## TonB (BT_3673), Bacteroides thetaiotaomicron

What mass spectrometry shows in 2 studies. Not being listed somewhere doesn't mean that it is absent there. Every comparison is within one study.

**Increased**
• egg-white protein vs glucose as sole carbon source, in Bacteroides thetaiotaomicron VPI-5482 cultures in minimal medium: quantified only in Egg white (n=3)
• mucin vs glucose as sole carbon source, in Bacteroides thetaiotaomicron VPI-5482 cultures in minimal medium: quantified only in Mucin (n=3)
• soy protein vs glucose as sole carbon source, in Bacteroides thetaiotaomicron VPI-5482 cultures in minimal medium: quantified only in Soy protein (n=3)
• rokA (glucokinase) deletion vs wild type, in whole cells of Bacteroides thetaiotaomicron VPI-5482: 2.5-fold (n=5)
• rokA deletion in ppGpp0 background vs ppGpp0 alone, in whole cells of Bacteroides thetaiotaomicron VPI-5482: 1.8-fold (n=6)

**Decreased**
• ppGpp0 in rokA deletion vs rokA deletion alone, in whole cells of Bacteroides thetaiotaomicron VPI-5482: 1.8-fold (n=5)